## DJ1A, Protein DJ-1 homolog A in Arabidopsis thaliana

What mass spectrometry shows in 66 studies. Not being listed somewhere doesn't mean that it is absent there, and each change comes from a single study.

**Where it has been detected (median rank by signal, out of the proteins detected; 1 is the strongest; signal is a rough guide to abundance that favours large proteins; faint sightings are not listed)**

  root  #65 of 4800 (7 studies, 29 to 490)
  seedling (Arabidopsis thaliana with Actinacidiphila cocklensis)  #120 of 2400 (1 study)
  seedling (Arabidopsis thaliana with Actinacidiphila bryophytorum)  #120 of 2400 (1 study)
  cell suspension culture  #300 of 4800 (1 study)
  cultured cells  #400 of 3500 (3 studies, 39 to 500)
  seedling  #420 of 3800 (21 studies, middle half 390 to 520)
  whole plant  #480 of 4600 (5 studies, 380 to 4500)
  seed  #300 of 1400 (3 studies, 150 to 540)
  dry seed  #490 of 2800 (1 study)
  leaf epidermis  #580 of 3700 (1 study)
  leaf epidermis (Arabidopsis thaliana with Fusarium graminearum)  #570 of 3600 (1 study)
  shoot  #630 of 4100 (6 studies, 330 to 1500)
  leaf  #600 of 2600 (14 studies, middle half 380 to 1000)
  rosette  #1400 of 3100 (4 studies, 660 to 2600)

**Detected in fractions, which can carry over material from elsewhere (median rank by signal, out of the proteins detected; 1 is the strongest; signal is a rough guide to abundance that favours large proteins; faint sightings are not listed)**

  cultured cells, clathrin-coated vesicles  #120 of 3400 (1 study)
  cell suspension culture, soluble fraction  #200 of 6000 (1 study)
  cotyledon, soluble fraction  #240 of 1800 (1 study)
  hypocotyl, cytosol  #340 of 2900 (1 study)
  seed, monosomes  #570 of 6300 (1 study)
  seed, polysomes  #760 of 5300 (1 study)
  root, plasma membrane  #1200 of 4800 (1 study)

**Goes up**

  rosettes of Arabidopsis thaliana Col-0 plants grown in 12 h light/12 h dark; lhy cca1 mutant vs wild type, both at 15 min twilight: 1.5-fold (n=4)
  rosettes of Arabidopsis thaliana Col-0 plants grown in 12 h light/12 h dark; 90 min twilight vs 0 min twilight in wild type: 1.6-fold (n=4)
  seeds of Arabidopsis thaliana accession Cvi-0; imbibed (48 h) vs after-ripened seeds, monosomal fraction: 2.4-fold (n=3)
  seeds of Arabidopsis thaliana accession Cvi-0 vs seeds of Arabidopsis thaliana accession Col-0; Cvi-0 vs Col-0, imbibed seeds, monosomal fraction: 3.6-fold (n=3)
  seeds of Arabidopsis thaliana accession Cvi-0 vs seeds of Arabidopsis thaliana accession Col-0; Cvi-0 vs Col-0, imbibed seeds, polysomal fraction: 3.3-fold (n=3)
  whole Arabidopsis thaliana plants; var1-1 mutant vs wild type, under cold stress at 12 °C: 1.5-fold (n=3)
  shoots of 14-day-old Arabidopsis thaliana seedlings grown on MS Gelzan plates; proUBQ10::sfGFP-MfnG (OMY-producing) vs wild type: 1.6-fold (n=3)
  Arabidopsis thaliana Col-0 plants; carbon starvation vs control with carbon: 1.8-fold (n=4)
  Arabidopsis thaliana plants; carbon starvation vs control with carbon, in atg5 knockout: 1.7-fold (n=4)
  Arabidopsis thaliana plants; carbon starvation vs control with carbon, in atg8 nine-gene mutant: 1.7-fold (n=4)

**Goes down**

  Arabidopsis thaliana suspension cell cultures; phosphate vs phosphate-starved: 1.7-fold (n=4)
  Arabidopsis thaliana suspension cell cultures; phosphite vs phosphate-starved: 1.8-fold (n=4)
  leaves of hydroponically grown Arabidopsis thaliana plants carrying dexamethasone-inducible Agrobacterium ipt (DEX:IPT); cold (5 °C, 7 days) at low light vs 20 °C at standard light, both with dexamethasone: 3.1-fold
  seeds of Arabidopsis thaliana Col-0; 26 h vs 6 h after imbibition: 2.8-fold (n=3)
  axenic Arabidopsis thaliana seedlings grown in vitro for 24 days; chs5 mutant vs Col-0 wild type, both mock-inoculated: 1.6-fold (n=3)